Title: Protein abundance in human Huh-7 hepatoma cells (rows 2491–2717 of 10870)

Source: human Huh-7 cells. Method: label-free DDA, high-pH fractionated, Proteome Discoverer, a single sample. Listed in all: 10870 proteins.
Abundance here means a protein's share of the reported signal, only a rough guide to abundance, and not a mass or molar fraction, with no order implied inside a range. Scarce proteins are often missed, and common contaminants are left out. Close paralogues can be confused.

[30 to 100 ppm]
{"Gene": "AATF", "Protein name": "Protein AATF"}
{"Gene": "ADGRL2", "Protein name": "Adhesion G protein-coupled receptor L2"}
{"Gene": "ADISSP", "Protein name": "Adipose-secreted signaling protein"}
{"Gene": "ADO", "Protein name": "2-aminoethanethiol dioxygenase"}
{"Gene": "ALAD", "Protein name": "Delta-aminolevulinic acid dehydratase"}
{"Gene": "ALG6", "Protein name": "Dolichyl pyrophosphate Man9GlcNAc2 alpha-1,3-glucosyltransferase"}
{"Gene": "AP1S1", "Protein name": "AP-1 complex subunit sigma-1A"}
{"Gene": "APAF1", "Protein name": "Apoptotic protease-activating factor 1"}
{"Gene": "ARF6", "Protein name": "ADP-ribosylation factor 6"}
{"Gene": "ARID2", "Protein name": "AT-rich interactive domain-containing protein 2"}
{"Gene": "ARID3B", "Protein name": "AT-rich interactive domain-containing protein 3B"}
{"Gene": "ARMC8", "Protein name": "Armadillo repeat-containing protein 8"}
{"Gene": "ARPC5L", "Protein name": "Actin-related protein 2/3 complex subunit 5-like protein"}
{"Gene": "AS3MT", "Protein name": "Arsenite methyltransferase"}
{"Gene": "ASS1", "Protein name": "Argininosuccinate synthase"}
{"Gene": "ATG5", "Protein name": "Autophagy protein 5"}
{"Gene": "ATL2", "Protein name": "Atlastin-2"}
{"Gene": "ATM", "Protein name": "Serine-protein kinase ATM"}
{"Gene": "BAZ2A", "Protein name": "Bromodomain adjacent to zinc finger domain protein 2A"}
{"Gene": "BCAT2", "Protein name": "Branched-chain-amino-acid aminotransferase, mitochondrial"}
{"Gene": "BCKDHA", "Protein name": "2-oxoisovalerate dehydrogenase subunit alpha, mitochondrial"}
{"Gene": "BCR", "Protein name": "Breakpoint cluster region protein"}
{"Gene": "BLTP3B", "Protein name": "Bridge-like lipid transfer protein family member 3B"}
{"Gene": "BLVRA", "Protein name": "Biliverdin reductase A"}
{"Gene": "BRAT1", "Protein name": "Integrator complex assembly factor BRAT1"}
{"Gene": "BRD4", "Protein name": "Bromodomain-containing protein 4"}
{"Gene": "BTF3L4", "Protein name": "Transcription factor BTF3 homolog 4"}
{"Gene": "CAMSAP1", "Protein name": "Calmodulin-regulated spectrin-associated protein 1"}
{"Gene": "CAVIN1", "Protein name": "Caveolae-associated protein 1"}
{"Gene": "CDC40", "Protein name": "Pre-mRNA-processing factor 17"}
{"Gene": "CENPV", "Protein name": "Centromere protein V"}
{"Gene": "CHD7", "Protein name": "Chromodomain-helicase-DNA-binding protein 7"}
{"Gene": "CHEK1", "Protein name": "Serine/threonine-protein kinase Chk1"}
{"Gene": "CHKA", "Protein name": "Choline kinase alpha"}
{"Gene": "CHMP5", "Protein name": "Charged multivesicular body protein 5"}
{"Gene": "CIAO1", "Protein name": "Probable cytosolic iron-sulfur protein assembly protein CIAO1"}
{"Gene": "CLGN", "Protein name": "Calmegin"}
{"Gene": "CMTR1", "Protein name": "Cap-specific mRNA (nucleoside-2'-O-)-methyltransferase 1"}
{"Gene": "CNBP", "Protein name": "CCHC-type zinc finger nucleic acid binding protein"}
{"Gene": "CNPY3", "Protein name": "Protein canopy homolog 3"}
{"Gene": "COG1", "Protein name": "Conserved oligomeric Golgi complex subunit 1"}
{"Gene": "COG2", "Protein name": "Conserved oligomeric Golgi complex subunit 2"}
{"Gene": "COG3", "Protein name": "Conserved oligomeric Golgi complex subunit 3"}
{"Gene": "COG7", "Protein name": "Conserved oligomeric Golgi complex subunit 7"}
{"Gene": "COMT", "Protein name": "Catechol O-methyltransferase"}
{"Gene": "COPG2", "Protein name": "Coatomer subunit gamma-2"}
{"Gene": "CTSC", "Protein name": "Dipeptidyl peptidase 1"}
{"Gene": "CUL4A", "Protein name": "Cullin-4A"}
{"Gene": "DCP1A", "Protein name": "mRNA-decapping enzyme 1A"}
{"Gene": "DDX52", "Protein name": "Probable ATP-dependent RNA helicase DDX52"}
{"Gene": "DIAPH3", "Protein name": "Protein diaphanous homolog 3"}
{"Gene": "DICER1", "Protein name": "Endoribonuclease Dicer"}
{"Gene": "DNAJC11", "Protein name": "DnaJ homolog subfamily C member 11"}
{"Gene": "DPY30", "Protein name": "Protein dpy-30 homolog"}
{"Gene": "ECHDC1", "Protein name": "Ethylmalonyl-CoA decarboxylase"}
{"Gene": "EEFSEC", "Protein name": "Selenocysteine-specific elongation factor"}
{"Gene": "ELP3", "Protein name": "Elongator complex protein 3"}
{"Gene": "EMC2", "Protein name": "ER membrane protein complex subunit 2"}
{"Gene": "EMC8", "Protein name": "ER membrane protein complex subunit 8"}
{"Gene": "EMG1", "Protein name": "Ribosomal RNA small subunit methyltransferase NEP1"}
{"Gene": "EPHX2", "Protein name": "Bifunctional epoxide hydrolase 2"}
{"Gene": "EPN1", "Protein name": "Epsin-1"}
{"Gene": "EXOC1", "Protein name": "Exocyst complex component 1"}
{"Gene": "EXOC8", "Protein name": "Exocyst complex component 8"}
{"Gene": "EXOSC7", "Protein name": "Exosome complex component RRP42"}
{"Gene": "EXOSC8", "Protein name": "Exosome complex component RRP43"}
{"Gene": "FAF1", "Protein name": "FAS-associated factor 1"}
{"Gene": "FAM114A2", "Protein name": "Protein FAM114A2"}
{"Gene": "FAM91A1", "Protein name": "Protein FAM91A1"}
{"Gene": "GALE", "Protein name": "UDP-glucose 4-epimerase"}
{"Gene": "GALM", "Protein name": "Galactose mutarotase"}
{"Gene": "GEMIN4", "Protein name": "Gem-associated protein 4"}
{"Gene": "GGCT", "Protein name": "Gamma-glutamylcyclotransferase"}
{"Gene": "GIT1", "Protein name": "ARF GTPase-activating protein GIT1"}
{"Gene": "GIT2", "Protein name": "ARF GTPase-activating protein GIT2"}
{"Gene": "GK", "Protein name": "Glycerol kinase"}
{"Gene": "GNA11", "Protein name": "Guanine nucleotide-binding protein subunit alpha-11"}
{"Gene": "GNAI2", "Protein name": "Guanine nucleotide-binding protein G(i) subunit alpha-2"}
{"Gene": "GNL3L", "Protein name": "Guanine nucleotide-binding protein-like 3-like protein"}
{"Gene": "GOLGA1", "Protein name": "Golgin subfamily A member 1"}
{"Gene": "GOLGA7", "Protein name": "Golgin subfamily A member 7"}
{"Gene": "GSK3B", "Protein name": "Glycogen synthase kinase-3 beta"}
{"Gene": "HABP4", "Protein name": "Intracellular hyaluronan-binding protein 4"}
{"Gene": "HAUS8", "Protein name": "HAUS augmin-like complex subunit 8"}
{"Gene": "HAX1", "Protein name": "HCLS1-associated protein X-1"}
{"Gene": "HEATR3", "Protein name": "HEAT repeat-containing protein 3"}
{"Gene": "HEATR5A", "Protein name": "HEAT repeat-containing protein 5A"}
{"Gene": "HIP1R", "Protein name": "Huntingtin-interacting protein 1-related protein"}
{"Gene": "HSPA13", "Protein name": "Heat shock 70 kDa protein 13"}
{"Gene": "HTATIP2", "Protein name": "Protein HTATIP2"}
{"Gene": "IL1RAP", "Protein name": "Interleukin-1 receptor accessory protein"}
{"Gene": "ILKAP", "Protein name": "Integrin-linked kinase-associated serine/threonine phosphatase 2C"}
{"Gene": "ITSN1", "Protein name": "Intersectin-1"}
{"Gene": "IWS1", "Protein name": "Protein IWS1 homolog"}
{"Gene": "JPT1", "Protein name": "Jupiter microtubule associated homolog 1"}
{"Gene": "KANK2", "Protein name": "KN motif and ankyrin repeat domain-containing protein 2"}
{"Gene": "KDM5C", "Protein name": "Lysine-specific demethylase 5C"}
{"Gene": "KIF1C", "Protein name": "Kinesin-like protein KIF1C"}
{"Gene": "KIF20A", "Protein name": "Kinesin-like protein KIF20A"}
{"Gene": "LARP4B", "Protein name": "La-related protein 4B"}
{"Gene": "LDHB", "Protein name": "L-lactate dehydrogenase B chain"}
{"Gene": "LIMS1", "Protein name": "LIM and senescent cell antigen-like-containing domain protein 1"}
{"Gene": "LSM14B", "Protein name": "Protein LSM14 homolog B"}
{"Gene": "LSM6", "Protein name": "U6 snRNA-associated Sm-like protein LSm6"}
{"Gene": "LTN1", "Protein name": "E3 ubiquitin-protein ligase listerin"}
{"Gene": "LUC7L", "Protein name": "Putative RNA-binding protein Luc7-like 1"}
{"Gene": "LYRM7", "Protein name": "Complex III assembly factor LYRM7"}
{"Gene": "MAN1B1", "Protein name": "Endoplasmic reticulum mannosyl-oligosaccharide 1,2-alpha-mannosidase"}
{"Gene": "MAP1S", "Protein name": "Microtubule-associated protein 1S"}
{"Gene": "MAPK14", "Protein name": "Mitogen-activated protein kinase 14"}
{"Gene": "MAPK3", "Protein name": "Mitogen-activated protein kinase 3"}
{"Gene": "MGAT2", "Protein name": "Alpha-1,6-mannosyl-glycoprotein 2-beta-N-acetylglucosaminyltransferase"}
{"Gene": "MPRIP", "Protein name": "Myosin phosphatase Rho-interacting protein"}
{"Gene": "MRPL19", "Protein name": "Large ribosomal subunit protein bL19m"}
{"Gene": "MRPL3", "Protein name": "Large ribosomal subunit protein uL3m"}
{"Gene": "MRPL46", "Protein name": "Large ribosomal subunit protein mL46"}
{"Gene": "MRPS17", "Protein name": "Small ribosomal subunit protein uS17m"}
{"Gene": "MRPS23", "Protein name": "Small ribosomal subunit protein mS23"}
{"Gene": "MSI2", "Protein name": "RNA-binding protein Musashi homolog 2"}
{"Gene": "MTPN", "Protein name": "Myotrophin"}
{"Gene": "MYADM", "Protein name": "Myeloid-associated differentiation marker"}
{"Gene": "NAPRT", "Protein name": "Nicotinate phosphoribosyltransferase"}
{"Gene": "NCAPD3", "Protein name": "Condensin-2 complex subunit D3"}
{"Gene": "NCOA2", "Protein name": "Nuclear receptor coactivator 2"}
{"Gene": "NDUFA13", "Protein name": "NADH dehydrogenase [ubiquinone] 1 alpha subcomplex subunit 13"}
{"Gene": "NELFE", "Protein name": "Negative elongation factor E"}
{"Gene": "NEMF", "Protein name": "Ribosome quality control complex subunit NEMF"}
{"Gene": "NFXL1", "Protein name": "NF-X1-type zinc finger protein NFXL1"}
{"Gene": "NIP7", "Protein name": "60S ribosome subunit biogenesis protein NIP7 homolog"}
{"Gene": "NPC2", "Protein name": "NPC intracellular cholesterol transporter 2"}
{"Gene": "NTPCR", "Protein name": "Cancer-related nucleoside-triphosphatase"}
{"Gene": "NUBPL", "Protein name": "Iron-sulfur cluster transfer protein NUBPL"}
{"Gene": "NUDT15", "Protein name": "Nucleotide triphosphate diphosphatase NUDT15"}
{"Gene": "OSBPL3", "Protein name": "Oxysterol-binding protein-related protein 3"}
{"Gene": "PCNP", "Protein name": "PEST proteolytic signal-containing nuclear protein"}
{"Gene": "PDCD10", "Protein name": "Programmed cell death protein 10"}
{"Gene": "PDE3A", "Protein name": "cGMP-inhibited 3',5'-cyclic phosphodiesterase 3A"}
{"Gene": "PDHX", "Protein name": "Pyruvate dehydrogenase protein X component, mitochondrial"}
{"Gene": "PELO", "Protein name": "Protein pelota homolog"}
{"Gene": "PLK1", "Protein name": "Serine/threonine-protein kinase PLK1"}
{"Gene": "PLS1", "Protein name": "Plastin-1"}
{"Gene": "PLXNA1", "Protein name": "Plexin-A1"}
{"Gene": "PMM2", "Protein name": "Phosphomannomutase 2"}
{"Gene": "POGZ", "Protein name": "Pogo transposable element with ZNF domain"}
{"Gene": "POLR1C", "Protein name": "DNA-directed RNA polymerases I and III subunit RPAC1"}
{"Gene": "POLR1G", "Protein name": "DNA-directed RNA polymerase I subunit RPA34"}
{"Gene": "POLR3A", "Protein name": "DNA-directed RNA polymerase III subunit RPC1"}
{"Gene": "PPIP5K2", "Protein name": "Inositol hexakisphosphate and diphosphoinositol-pentakisphosphate kinase 2"}
{"Gene": "PPM1B", "Protein name": "Protein phosphatase 1B"}
{"Gene": "PPME1", "Protein name": "Protein phosphatase methylesterase 1"}
{"Gene": "PPP2R5D", "Protein name": "Serine/threonine-protein phosphatase 2A 56 kDa regulatory subunit delta isoform"}
{"Gene": "PPP3CA", "Protein name": "Protein phosphatase 3 catalytic subunit alpha"}
{"Gene": "PTBP3", "Protein name": "Polypyrimidine tract-binding protein 3"}
{"Gene": "PUS1", "Protein name": "Pseudouridylate synthase 1 homolog"}
{"Gene": "PWP2", "Protein name": "Periodic tryptophan protein 2 homolog"}
{"Gene": "PXN", "Protein name": "Paxillin"}
{"Gene": "QTRT1", "Protein name": "Queuine tRNA-ribosyltransferase catalytic subunit 1"}
{"Gene": "RAB6A", "Protein name": "Ras-related protein Rab-6A"}
{"Gene": "RABEP1", "Protein name": "Rab GTPase-binding effector protein 1"}
{"Gene": "RBM12B", "Protein name": "RNA-binding protein 12B"}
{"Gene": "RBM19", "Protein name": "Probable RNA-binding protein 19"}
{"Gene": "RBM22", "Protein name": "Pre-mRNA-splicing factor RBM22"}
{"Gene": "RBM34", "Protein name": "RNA-binding protein 34"}
{"Gene": "RBM5", "Protein name": "RNA-binding protein 5"}
{"Gene": "RBP1", "Protein name": "Retinol-binding protein 1"}
{"Gene": "RIPK1", "Protein name": "Receptor-interacting serine/threonine-protein kinase 1"}
{"Gene": "RNGTT", "Protein name": "mRNA-capping enzyme"}
{"Gene": "RPP30", "Protein name": "Ribonuclease P protein subunit p30"}
{"Gene": "RPP40", "Protein name": "Ribonuclease P protein subunit p40"}
{"Gene": "RPRD1A", "Protein name": "Regulation of nuclear pre-mRNA domain-containing protein 1A"}
{"Gene": "RPS28", "Protein name": "Small ribosomal subunit protein eS28"}
{"Gene": "RRP7A", "Protein name": "Ribosomal RNA-processing protein 7 homolog A"}
{"Gene": "RTCA", "Protein name": "RNA 3'-terminal phosphate cyclase"}
{"Gene": "SAP18", "Protein name": "Histone deacetylase complex subunit SAP18"}
{"Gene": "SAR1B", "Protein name": "Small COPII coat GTPase SAR1B"}
{"Gene": "SCAF8", "Protein name": "SR-related and CTD-associated factor 8"}
{"Gene": "SCARB1", "Protein name": "Scavenger receptor class B member 1"}
{"Gene": "SDC4", "Protein name": "Syndecan-4"}
{"Gene": "SETD3", "Protein name": "Actin-histidine N-methyltransferase"}
{"Gene": "SF3B4", "Protein name": "Splicing factor 3B subunit 4"}
{"Gene": "SKIC3", "Protein name": "Superkiller complex protein 3"}
{"Gene": "SKP2", "Protein name": "S-phase kinase-associated protein 2"}
{"Gene": "SLC29A1", "Protein name": "Equilibrative nucleoside transporter 1"}
{"Gene": "SLC30A1", "Protein name": "Proton-coupled zinc antiporter SLC30A1"}
{"Gene": "SLC7A5", "Protein name": "Large neutral amino acids transporter small subunit 1"}
{"Gene": "SMAD4", "Protein name": "Mothers against decapentaplegic homolog 4"}
{"Gene": "SMARCD1", "Protein name": "SWI/SNF-related matrix-associated actin-dependent regulator of chromatin subfamily D member 1"}
{"Gene": "SMYD5", "Protein name": "Protein-lysine N-trimethyltransferase SMYD5"}
{"Gene": "SNRPB2", "Protein name": "U2 small nuclear ribonucleoprotein B''"}
{"Gene": "SNX6", "Protein name": "Sorting nexin-6"}
{"Gene": "SNX9", "Protein name": "Sorting nexin-9"}
{"Gene": "SORBS3", "Protein name": "Vinexin"}
{"Gene": "STAG2", "Protein name": "Cohesin subunit SA-2"}
{"Gene": "STBD1", "Protein name": "Starch-binding domain-containing protein 1"}
{"Gene": "STK26", "Protein name": "Serine/threonine-protein kinase 26"}
{"Gene": "STX3", "Protein name": "Syntaxin-3"}
{"Gene": "STXBP1", "Protein name": "Syntaxin-binding protein 1"}
{"Gene": "SUN1", "Protein name": "SUN domain-containing protein 1"}
{"Gene": "TATDN1", "Protein name": "Deoxyribonuclease TATDN1"}
{"Gene": "TBCC", "Protein name": "Tubulin-specific chaperone C"}
{"Gene": "TBL1XR1", "Protein name": "F-box-like/WD repeat-containing protein TBL1XR1"}
{"Gene": "TFIP11", "Protein name": "Tuftelin-interacting protein 11"}
{"Gene": "THOC2", "Protein name": "THO complex subunit 2"}
{"Gene": "THUMPD3", "Protein name": "tRNA (guanine(6)-N(2))-methyltransferase THUMP3"}
{"Gene": "TIA1", "Protein name": "Cytotoxic granule associated RNA binding protein TIA1"}
{"Gene": "TMEM33", "Protein name": "Transmembrane protein 33"}
{"Gene": "TMEM97", "Protein name": "Sigma intracellular receptor 2"}
{"Gene": "TP53", "Protein name": "Cellular tumor antigen p53"}
{"Gene": "TRIM33", "Protein name": "E3 ubiquitin-protein ligase TRIM33"}
{"Gene": "TUT7", "Protein name": "Terminal uridylyltransferase 7"}
{"Gene": "UBXN4", "Protein name": "UBX domain-containing protein 4"}
{"Gene": "UFC1", "Protein name": "Ubiquitin-fold modifier-conjugating enzyme 1"}
{"Gene": "UNG", "Protein name": "Uracil-DNA glycosylase"}
{"Gene": "URB1", "Protein name": "Nucleolar pre-ribosomal-associated protein 1"}
{"Gene": "USP8", "Protein name": "Ubiquitin carboxyl-terminal hydrolase 8"}
{"Gene": "UTP15", "Protein name": "U3 small nucleolar RNA-associated protein 15 homolog"}
{"Gene": "WASHC5", "Protein name": "WASH complex subunit 5"}
{"Gene": "WDR26", "Protein name": "WD repeat-containing protein 26"}
{"Gene": "WDR3", "Protein name": "WD repeat-containing protein 3"}
{"Gene": "WIPF2", "Protein name": "WAS/WASL-interacting protein family member 2"}
{"Gene": "YARS2", "Protein name": "Tyrosine--tRNA ligase, mitochondrial"}
{"Gene": "YY1", "Protein name": "Transcriptional repressor protein YY1"}
{"Gene": "ZCCHC3", "Protein name": "Zinc finger CCHC domain-containing protein 3"}
{"Gene": "ZMYM3", "Protein name": "Zinc finger MYM-type protein 3"}
{"Gene": "ZMYND8", "Protein name": "MYND-type zinc finger-containing chromatin reader ZMYND8"}
{"Gene": "ZNF622", "Protein name": "Cytoplasmic 60S subunit biogenesis factor ZNF622"}
{"Gene": "ZZEF1", "Protein name": "Zinc finger ZZ-type and EF-hand domain-containing protein 1"}